## B4DIU6, cDNA FLJ59542, highly similar to Sad1/unc-84-like protein 2, Homo sapiens

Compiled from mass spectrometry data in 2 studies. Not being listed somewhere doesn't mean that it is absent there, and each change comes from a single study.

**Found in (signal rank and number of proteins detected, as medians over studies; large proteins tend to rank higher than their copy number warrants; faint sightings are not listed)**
- SEM cells — #1600 of 8100 (1 study)
- KCNR cells — #3000 of 8700 (1 study)
- MAST109 cells — #3200 of 8700 (1 study)
- Mast97 cells — #3400 of 8700 (1 study)